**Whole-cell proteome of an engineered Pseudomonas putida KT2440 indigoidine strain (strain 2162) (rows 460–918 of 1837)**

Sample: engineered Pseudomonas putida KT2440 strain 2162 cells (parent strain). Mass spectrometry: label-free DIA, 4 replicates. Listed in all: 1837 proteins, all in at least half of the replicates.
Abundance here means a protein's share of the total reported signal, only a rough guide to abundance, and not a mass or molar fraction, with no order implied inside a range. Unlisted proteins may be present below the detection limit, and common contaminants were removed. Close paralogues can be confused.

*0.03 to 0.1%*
algB (Alginate biosynthesis transcriptional regulatory protein AlgB); apeB (Probable M18 family aminopeptidase 2); argB (Acetylglutamate kinase); aroC (Chorismate synthase); azoR2 (FMN-dependent NADH:quinone oxidoreductase 2); cafA (Cytoplasmic axial filament protein); cmk (Cytidylate kinase); cysH (Phosphoadenosine phosphosulfate reductase); dapA (4-hydroxy-tetrahydrodipicolinate synthase); der (GTPase Der); eco (Ecotin); fabA (3-hydroxydecanoyl-[acyl-carrier-protein] dehydratase); ffh (Signal recognition particle protein).
fklB-2 (Peptidyl-prolyl cis-trans isomerase); ftsH (ATP-dependent zinc metalloprotease FtsH); gap-1 (Glyceraldehyde-3-phosphate dehydrogenase); gcvH2 (Glycine cleavage system H protein 2); gcvT (Aminomethyltransferase); glmM (Phosphoglucosamine mutase); glmS (Glutamine--fructose-6-phosphate aminotransferase [isomerizing]); hldE (Bifunctional protein HldE); hmgA (Homogentisate 1,2-dioxygenase); ivd (Isovaleryl-CoA dehydrogenase); lon-1 (Lon protease); mcpS (Methyl-accepting chemotaxis protein McpS); metH (5-methyltetrahydrofolate--homocysteine methyltransferase).
metY (O-acetylhomoserine sulfhydrylase); metZ (O-succinylhomoserine sulfhydrylase); mpl (UDP-N-acetylmuramate:L-alanyl-gamma-D-glutamyl-meso-diaminopimelate ligase); nrdB (Ribonucleoside-diphosphate reductase subunit beta); nuoI (NADH-quinone oxidoreductase subunit I); panC (Pantothenate synthetase); parC (DNA topoisomerase 4 subunit A); pdxJ (Pyridoxine 5'-phosphate synthase); phaA (Poly(3-hydroxyalkanoate) polymerase 1); potF-1 (Putrescine ABC transporter, periplasmic putrescine-binding protein); potG (Polyamine-transporting ATPase); ppc (Phosphoenolpyruvate carboxylase); PP_0017 (Transcriptional regulator MvaT, P16 subunit, putative).
PP_0112 (ABC transporter, periplasmic binding protein, putative); PP_0370 (Acyl-CoA dehydrogenase family protein); PP_0550 (NAD(P)-binding domain-containing protein); PP_0711 (Hydrolase, isochorismatase family); PP_0909 (Imelysin-like domain-containing protein); PP_0998 (DUF5064 domain-containing protein); PP_1081 (Glutaredoxin); PP_1099 (Cold-shock domain family protein); PP_1131 (Outer membrane lipoprotein, putative); PP_1261 (D-isomer specific 2-hydroxyacid dehydrogenase family protein); PP_1291 (PhoH family protein); PP_1488 (Methyl-accepting chemotaxis transducer); PP_1588 (Aminotransferase, class I).
PP_1635 (DNA-binding response regulator); PP_3107 (DUF1795 domain-containing protein); PP_3355 (Beta-ketothiolase); PP_3443 (Glyceraldehyde-3-phosphate dehydrogenase, putative); PP_3558 (Amino acid transporter, periplasmic amino acid-binding protein, putative); PP_3611 (Uncharacterized protein); PP_3765 (Transcriptional regulator MvaT, P16 subunit, putative); PP_3988 (ATP-binding protein); PP_4515 (Transcriptional regulator, MarR family); PP_4545 (3-oxoacyl-(Acyl-carrier-protein) synthase III, putative); PP_4573 (ATPase, AAA family); PP_4798 (Membrane-bound lytic murein transglycosylase, putative); PP_4862 (Oxidoreductase, short chain dehydrogenase/reductase family).
PP_4898 (tRNA threonylcarbamoyladenosine biosynthesis protein TsaE); PP_4923 (Outer membrane efflux protein); PP_4975 (Long-chain acyl-CoA thioester hydrolase family protein); PP_5058 (Carboxyl-terminal protease); PP_5183 (Glutamine synthetase, putative); PP_5258 (Aldehyde dehydrogenase family protein); PP_5283 (Periplasmic dipeptide-binding protein, putative); PP_5309 (Transcriptional regulator, LysR family); PP_5311 (Signal transduction protein); proC-2 (Pyrroline-5-carboxylate reductase); purC (Phosphoribosylaminoimidazole-succinocarboxamide synthase); ribBA-1 (3,4-dihydroxy-2-butanone 4-phosphate synthase); rpmG (Large ribosomal subunit protein bL33).
serC (Phosphoserine aminotransferase); sthA (Soluble pyridine nucleotide transhydrogenase); tpx (Probable thiol peroxidase); ychF (Ribosome-binding ATPase YchF).

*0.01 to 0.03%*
acsA2 (Acetyl-coenzyme A synthetase 2); algC (Phosphomannomutase/phosphoglucomutase); algN (Sigma factor algU regulatory protein AlgN); algY (Alginate biosynthesis negative regulator, serine protease AlgY); amgK (N-acetylmuramate/N-acetylglucosamine kinase); anr (Transcriptional regulator Anr); argA (Amino-acid acetyltransferase); argF (Ornithine carbamoyltransferase); argJ (Arginine biosynthesis bifunctional protein ArgJ); aroB (3-dehydroquinate synthase); aroE-1 (Shikimate dehydrogenase (NADP(+))); aroQ1 (3-dehydroquinate dehydratase 1); betA (Oxygen-dependent choline dehydrogenase); betB (Betaine aldehyde dehydrogenase); braF (Branched-chain amino acid ABC transporter, ATP-binding protein); ccoP-1 (Cbb3-type cytochrome c oxidase subunit); cheA (Histidine kinase); cheB1 (Protein-glutamate methylesterase/protein-glutamine glutaminase of group 1 operon).
cheW (Purine-binding chemotaxis protein CheW); chrR (Quinone reductase); coaBC (Phosphopantothenoylcysteine decarboxylase/phosphopantothenate--cysteine ligase); cobW (Cobalamin biosynthesis protein CobW); cpoB (Cell division coordinator CpoB); crc (Catabolite repression control protein); cstA (Carbon starvation protein CstA); cysG (Siroheme synthase); cysP (Sulfate ABC transporter, periplasmic sulfate-binding protein); cysS (Cysteine--tRNA ligase); dacB (D-alanyl-D-alanine carboxypeptidase); darP (Dual-action ribosomal maturation protein DarP); ddlB (D-alanine--D-alanine ligase B); def1 (Peptide deformylase 1); dnaX (DNA polymerase III, gamma and tau subunits); dppA (Dipeptide ABC transporter, periplasmic dipeptide-binding protein); dxs (1-deoxy-D-xylulose-5-phosphate synthase); edd (6-phosphogluconate dehydratase).
elbB (Enhancing lycopene biosynthesis protein 2); eutC (Ethanolamine ammonia-lyase small subunit); fabD (Malonyl CoA-acyl carrier protein transacylase); fabZ (3-hydroxyacyl-[acyl-carrier-protein] dehydratase FabZ); fadA (3-ketoacyl-CoA thiolase); fadAx (3-ketoacyl-CoA thiolase); fklB-1 (Peptidyl-prolyl cis-trans isomerase); fleN (Site-determining protein); flgK (Flagellar hook-associated protein FlgK); flgL (Flagellar hook-associated protein FlgL); flgM (Negative regulator of flagellin synthesis FlgM); fliD (Flagellar hook-associated protein 2); folD2 (Bifunctional protein FolD 2); folP (Dihydropteroate synthase); fruR (Fructose transport system repressor FruR); galU (UTP--glucose-1-phosphate uridylyltransferase); gcvT-1 (Aminomethyltransferase); ggt-2 (Gamma-glutamyltransferase).
glgB (1,4-alpha-glucan branching enzyme GlgB); glgE (Alpha-1,4-glucan:maltose-1-phosphate maltosyltransferase); glnS (Glutamine--tRNA ligase); glpE (Thiosulfate sulfurtransferase GlpE); gnd (6-phosphogluconate dehydrogenase); gor (Glutathione reductase); gpsA (Glycerol-3-phosphate dehydrogenase [NAD(P)+]); gshB (Glutathione synthetase); hemE (Uroporphyrinogen decarboxylase); hemN (Coproporphyrinogen-III oxidase); hexR (HTH-type transcriptional regulator HexR); hisB (Imidazoleglycerol-phosphate dehydratase); hisF (Imidazole glycerol phosphate synthase subunit HisF); hisH (Imidazole glycerol phosphate synthase subunit HisH); hpd (4-hydroxyphenylpyruvate dioxygenase); hscA (Chaperone protein HscA homolog); hsdM (Type I restriction-modification system, M subunit); hslO (33 kDa chaperonin).
hslV (ATP-dependent protease subunit HslV); hupA (DNA-binding protein HU-alpha); hutC (Histidine utilization repressor); ihfA (Integration host factor subunit alpha); ilvA-2 (L-threonine dehydratase); infA (Translation initiation factor IF-1); ispB (Octylprenyl diphosphate synthase); ispH (4-hydroxy-3-methylbut-2-enyl diphosphate reductase); kdsB (3-deoxy-manno-octulosonate cytidylyltransferase); lepA (Elongation factor 4); lepB (Signal peptidase I); ligA (DNA ligase); lolA (Outer-membrane lipoprotein carrier protein); lpxA (Acyl-[acyl-carrier-protein]--UDP-N-acetylglucosamine O-acyltransferase); lsfA (Antioxidant protein LsfA); lysA-2 (Diaminopimelate decarboxylase); map (Methionine aminopeptidase); mcpG (Methyl-accepting chemotaxis protein McpG).
mcpQ (Methyl-accepting chemotaxis protein McpQ); metF (Methylenetetrahydrofolate reductase); metN1 (Methionine import ATP-binding protein MetN 1); minE (Cell division topological specificity factor); mnmA (tRNA-specific 2-thiouridylase MnmA); mnmE (tRNA modification GTPase MnmE); mqo3/mqo2 (Probable malate:quinone oxidoreductase 3); msrA (Peptide methionine sulfoxide reductase MsrA); mupP (N-acetylmuramic acid 6-phosphate phosphatase); murC (UDP-N-acetylmuramate--L-alanine ligase); murD (UDP-N-acetylmuramoylalanine--D-glutamate ligase); murF (UDP-N-acetylmuramoyl-tripeptide--D-alanyl-D-alanine ligase); mutS (DNA mismatch repair protein MutS); mvaB (Hydroxymethylglutaryl-CoA lyase); nadB (L-aspartate oxidase); nadC (Nicotinate-nucleotide pyrophosphorylase); nagZ (Beta-hexosaminidase); nspC (Carboxynorspermidine/carboxyspermidine decarboxylase).
nudE (ADP compound hydrolase); nuoE (NADH dehydrogenase I, E subunit); nusB (Transcription antitermination protein NusB); obg (GTPase Obg); opgG (Glucans biosynthesis protein G); oprG (Outer membrane protein OprG); paaH (3-hydroxybutyryl-CoA dehydrogenase); panB (3-methyl-2-oxobutanoate hydroxymethyltransferase); parE (DNA topoisomerase 4 subunit B); pcaB (3-carboxy-cis,cis-muconate cycloisomerase); pcaC (4-carboxymuconolactone decarboxylase); pcaK (4-hydroxybenzoate transporter); pcaR (Pca regulon regulatory protein); pcnB (Poly(A) polymerase I); pdxH (Pyridoxine/pyridoxamine 5'-phosphate oxidase); petB (Cytochrome b); pfrA (Transcriptional regulator PfrA); phaJ1 (Enoyl-CoA hydratase, R-specific).
pheA (Chorismate mutase/prephenate dehydratase); pip (Proline iminopeptidase); ppiA (Peptidyl-prolyl cis-trans isomerase); ppiC-2 (Peptidyl-prolyl cis-trans isomerase C); ppnP (Pyrimidine/purine nucleoside phosphorylase); pprA (Alginate biosynthesis protein PprA); PP_0018 (TIGR04255 family protein); PP_0116 (Lipoprotein, putative); PP_0122 (DUF2782 domain-containing protein); PP_0126 (Cytochrome c4); PP_0127 (Thiol:disulfide interchange protein); PP_0139 (Lipoprotein, putative); PP_0165 (GGDEF domain protein); PP_0173 (Transcriptional factor-related protein); PP_0178 (Efflux transporter, membrane fusion protein, putative); PP_0181 (TIGR02647 family protein); PP_0215 (Response regulator); PP_0382 (Carbon-nitrogen hydrolase family protein).
PP_0395 (Type IV piliation protein); PP_0396 (UPF0229 protein PP_0396); PP_0412 (Polyamine ABC transporter, periplasmic polyamine-binding protein); PP_0428 (HIT family protein); PP_0482 (Ferroxidase); PP_0536 (Hemerythrin-like domain-containing protein); PP_0541 (Acetyltransferase, GNAT family); PP_0584 (Methyl-accepting chemotaxis transducer); PP_0591 (Adenine deaminase); PP_0592 (Oxidoreductase, short chain dehydrogenase/reductase family); PP_0640 (ATPase AAA-type core domain-containing protein); PP_0657 (Amino acid ABC transporter, periplasmic amino acid-binding protein, putative); PP_0658 (Homocysteine S-methyltransferase family protein); PP_0693 (Chromosome partitioning protein ParA); PP_0725 (TPR domain protein); PP_0743 (Conserved protein with NAD(P)-binding Rossmann-fold domain); PP_0750 (Aminopeptidase); PP_0759 (Peptidase M48 domain-containing protein).
PP_0763 (Medium-chain-fatty-acid CoA ligase); PP_0773 (OmpA family protein); PP_0799 (Porin, putative); PP_0824 (Phosphate ABC transporter, periplasmic phosphate-binding protein, putative); PP_0855 (Ancillary SecYEG translocon subunit); PP_0868 (Glycine betaine/carnitine/choline ABC transporter, ATP-binding protein, putative); PP_0870 (Glycine betaine/carnitine/choline ABC transporter, periplasmic binding protein, putative); PP_0883 (Porin, putative); PP_0884 (Dipeptide ABC transporter, periplasmic peptide-binding protein); PP_0886 (DUF541 domain-containing protein); PP_0888 (Response regulator); PP_0893 (ThiJ/PfpI family protein); PP_0925 (Acyl-CoA dehydrogenase); PP_0949 (Nucleotide-binding protein PP_0949); PP_0953 (ABC transporter, ATP-binding protein, putative); PP_0956 (Phosphatase, YrbI family); PP_0957 (Arabinose 5-phosphate isomerase); PP_1056 (Iron-chelator utilization protein, putative).
PP_1057 (Transcriptional regulator, PadR family); PP_1060 (Glutamate synthase, large subunit, putative); PP_1069 (Amino acid ABC transporter, permease protein); PP_1098 (ATP-binding protein, Mrp/Nbp35 family); PP_1152 (Membrane fusion protein, putative); PP_1184 (Dienelactone hydrolase family protein); PP_1190 (DUF1456 family protein); PP_1232 (Putative beta-barrel assembly-enhancing protease); PP_1235 (AhpC/TSA family protein); PP_1246 (Conserved domain protein); PP_1314 (Oxidoreductase, aldo/keto reductase family); PP_1322 (Lipoprotein, putative); PP_1347 (Glutathione S-transferase family protein); PP_1352 (Nucleotide-binding protein PP_1352); PP_1372 (AAA+ ATPase domain-containing protein); PP_1383 (BenF-like porin); PP_1389 (Oxaloacetate decarboxylase); PP_1392 (NAD-binding protein, putative).
PP_1423 (tRNA-modifying protein YgfZ); PP_1476 (YaeQ family protein); PP_1486 (Polyamine ABC transporter, periplasmic polyamine-binding protein); PP_1487 (Tellurite resistance TerB family protein); PP_1494 (Response regulator/GGDEF domain protein); PP_1499 (Flavohemoglobin expression-modulating QEGLA motif protein); PP_1502 (OmpA family protein); PP_1510 (Carboxyvinyl-carboxyphosphonate phosphorylmutase, putative); PP_1518 (DUF4197 domain-containing protein); PP_1523 (Uncharacterized protein); PP_1646 (Thioredoxin, putative); PP_1661 (Dehydrogenase subunit, putative); PP_1666 (DUF2066 domain-containing protein); PP_1720 (Alcohol dehydrogenase, zinc-containing); PP_1756 (DUF2059 domain-containing protein); PP_1763 (Oxidoreductase, short chain dehydrogenase/reductase family); PP_1816 (Alcohol dehydrogenase, zinc-containing); PP_1826 (Hydrolase, isochorismatase family).
PP_1852 (Oxidoreductase, short-chain dehydrogenase/reductase family); PP_1866 (Phospho-2-dehydro-3-deoxyheptonate aldolase, class II); PP_1872 (Aminotransferase, class I); PP_1908 (Peptidase, putative); PP_2052 (Hydrolase, haloacid dehalogenase-like family); PP_2099 (DUF469 domain-containing protein); PP_2131 (ABC transporter, ATP-binding protein); PP_2152 (Glycerophosphoryl diester phosphodiesterase, putative); PP_2161 (Chromosome partitioning protein ParA); PP_2189 (DUF883 domain-containing protein); PP_2233 (Hydrolase, isochorismatase family); PP_2238 (Peptidase, M24 family protein); PP_2307 (CHAD domain-containing protein); PP_2309 (Terminase); PP_2310 (Methyl-accepting chemotaxis transducer); PP_2311 (Hydrolase, TatD family); PP_2337 (Aconitate isomerase); PP_2355 (Response regulator).
PP_2364 (Peptidase M14 domain-containing protein); PP_2370 (DUF934 domain-containing protein); PP_2442 (UPF0502 protein PP_2442); PP_2462 (Lipoprotein); PP_2487 (Aldehyde dehydrogenase family protein); PP_2507 (Oxidoreductase, short-chain dehydrogenase/reductase family); PP_2792 (DUF6285 domain-containing protein); PP_2793 (Acyl-CoA dehydrogenase family protein); PP_2827 (Alcohol dehydrogenase, zinc-containing); PP_2932 (Amidase family protein); PP_3088 (ImpA N-terminal domain-containing protein); PP_3093 (Type VI secretion system baseplate subunit TssK); PP_3106 (Uncharacterized protein); PP_3127 (Exopolysaccharide transport protein, putative); PP_3145 (DUF3313 domain-containing protein); PP_3156 (Universal stress protein family); PP_3248 (Dyp-type peroxidase family protein); PP_3288 (Universal stress protein family).
PP_3349 (Major facilitator family transporter); PP_3359 (Hydroxycinnamic acid degradation regulator, putative); PP_3431 (ThiJ/PfpI family protein); PP_3491 (Enoly-coenzyme A hydratase/isomerase family protein); PP_3569 (Quinate dehydrogenase (Pyrroloquinoline-quinone), putative); PP_3578 (Phosphoglucomutase, alpha-D-glucose phosphate-specific); PP_3620 (Cofactor of beta-methylthiolation of ribosomal protein S12); PP_3649 (Transcriptional regulator, GntR family); PP_3680 (OLD protein-like TOPRIM domain-containing protein); PP_3693 (Transcriptional regulator MvaT, P16 subunit, putative); PP_3720 (NAD(P)H quinone oxidoreductase, putative); PP_3768 (Shikimate 5-dehydrogenase/quinate 5-dehydrogenase family protein); PP_3775 (Sarcosine oxidase, putative); PP_3954 (Periplasmic binding protein, putative); PP_3998 (Glutathione S-transferase domain protein); PP_4059 (Trehalose synthase, putative); PP_4065 (3-methylcrotonyl-CoA carboxylase, beta subunit, putative); PP_4067 (Acetyl-CoA carboxylase, biotin carboxylase, putative).
PP_4104 (Glutathione S-transferase family protein); PP_4259 (Iron-sulfur cluster-binding protein); PP_4260 (FixH family protein); PP_4283 (Transcriptional regulator, GntR family); PP_4305 (Periplasmic thiosulfate-binding protein); PP_4364 (Anti-sigma F factor antagonist, putative); PP_4499 (Sua5/YciO/YrdC/YwlC family protein); PP_4517 (YecA family protein); PP_4532 (ATP-dependent RNA helicase, DEAD box family); PP_4539 (Transcriptional regulator, LysR family); PP_4639 (CobW/P47K family protein); PP_4696 (Nitrogen regulation protein NR(I)); PP_4704 (DUF748 domain-containing protein); PP_4720 (RNA binding protein); PP_4760 (Alcohol dehydrogenase, zinc-containing); PP_4776 (Transcriptional regulator, AsnC family); PP_4787 (PhoH family protein); PP_4789 (Metal ion transporter, putative).
PP_4817 (MaoC domain protein); PP_4834 (SPFH domain/Band 7 family protein); PP_4881 (Iron ABC transporter, periplasmic iron-binding protein, putative); PP_4919 (MutT/nudix family protein); PP_4931 (FAD dependent oxidoreductase domain-containing protein); PP_4937 (Toluene tolerance protein); PP_4950 (Metalloprotease TldD/E C-terminal domain-containing protein); PP_4969 (DUF1090 domain-containing protein); PP_5024 (Amino acid ABC transporter, periplasmic amino acid-binding protein); PP_5055 (Rhodanese domain protein); PP_5077 (SPOR domain-containing protein); PP_5084 (Penicillin-binding protein); PP_5112 (Zinc protease, putative); PP_5127 (Ribosomal RNA large subunit methyltransferase I); PP_5153 (Fumarylacetoacetate hydrolase family protein); PP_5184 (Glutamine synthetase, putative); PP_5187 (Thiamine triphosphatase); PP_5196 (Iron ABC transporter, periplasmic iron-binding protein, putative).
PP_5201 (UPF0149 protein PP_5201); PP_5295 (YicC family protein); PP_5332 (Putative glucose-6-phosphate 1-epimerase); PP_5353 (Tim44-like domain-containing protein); PP_5365 (Cyclopropane-fatty-acyl-phospholipid synthase, putative); prc (Tail-specific protease prc); prmB (50S ribosomal protein L3 glutamine methyltransferase); proB (Glutamate 5-kinase); proC-1 (Pyrroline-5-carboxylate reductase); prpD (2-methylcitrate dehydratase); ptsN (Phosphotransferase system, nitrogen regulatory IIA protein); purD (Phosphoribosylamine--glycine ligase); purE (N5-carboxyaminoimidazole ribonucleotide mutase); purK (N5-carboxyaminoimidazole ribonucleotide synthase); purU-2 (Formyltetrahydrofolate deformylase); pyrD (Dihydroorotate dehydrogenase (quinone)); pyrE (Orotate phosphoribosyltransferase); pyrF (Orotidine 5'-phosphate decarboxylase).
pyrH (Uridylate kinase); pyrR (Transcriptional regulator PyrR); queA (S-adenosylmethionine:tRNA ribosyltransferase-isomerase); quiC1 (3-dehydroshikimate dehydratase); rbfA (Ribosome-binding factor A); rbsB (Ribose ABC transporter, periplasmic ribose-binding protein); rhdA-2 (Sulfurtransferase); rlmL (Ribosomal RNA large subunit methyltransferase K/L); rmd (Oxidoreductase Rmd); rmlD (dTDP-4-dehydrorhamnose reductase); rpe (Ribulose-phosphate 3-epimerase); rpiA (Ribose-5-phosphate isomerase A); rpmD (Large ribosomal subunit protein uL30); rpoN (RNA polymerase sigma-54 factor); rpoS (RNA polymerase sigma factor RpoS); rpoZ (DNA-directed RNA polymerase subunit omega); rsfS (Ribosomal silencing factor RsfS); rsmG (Ribosomal RNA small subunit methyltransferase G).
rsmI (Ribosomal RNA small subunit methyltransferase I); rubB (Rubredoxin reductase); secY (Protein translocase subunit SecY); slyD (Peptidyl-prolyl cis-trans isomerase); speA (Biosynthetic arginine decarboxylase); spoT (Guanosine-3',5'-bis(Diphosphate) 3'-pyrophosphohydrolase); ssb (Single-stranded DNA-binding protein); ssuD (Alkanesulfonate monooxygenase); tgt (Queuine tRNA-ribosyltransferase); thiC (Phosphomethylpyrimidine synthase); thiD (Phosphomethylpyrimidine kinase); thiG (Thiazole synthase); thrB (Homoserine kinase); topA (DNA topoisomerase 1); tpiA (Triosephosphate isomerase); trkA (Potassium uptake protein TrkA); trpD (Anthranilate phosphoribosyltransferase); trpG (Anthranilate synthase, component II).
trx-1 (Thioredoxin); tsaD (tRNA N6-adenosine threonylcarbamoyltransferase); ttg2C (Toluene tolerance ABC transporter, periplasmic substrate-binding protein); ttgR (Probable HTH-type transcriptional regulator TtgR); ubiF (2-octaprenyl-3-methyl-6-methoxy-1,4-benzoquinol hydroxylase); ubiG (Ubiquinone biosynthesis O-methyltransferase); ubiH (2-octaprenyl-6-methoxyphenyl hydroxylase); upp (Uracil phosphoribosyltransferase); uvrD (DNA helicase); vacJ (VacJ lipoprotein); xpt (Xanthine phosphoribosyltransferase); xthA (Exodeoxyribonuclease III); yajC (Preprotein translocase, YajC subunit); ydiJ (D-2-hydroxyglutarate dehydrogenase); yidC (Membrane protein insertase YidC); zapE (Cell division protein ZapE); zwf-3 (Glucose-6-phosphate 1-dehydrogenase).